Glycine max GLYMA_06G155700, F-box domain-containing protein [A0A0R0JSY5]

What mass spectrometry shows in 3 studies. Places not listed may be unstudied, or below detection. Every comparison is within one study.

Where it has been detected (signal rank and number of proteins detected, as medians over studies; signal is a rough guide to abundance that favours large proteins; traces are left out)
- root: #1300 of 5500 (1 study)
- alternative protein food: #2600 of 4300 (1 study)
- leaf: #4900 of 7200 (1 study)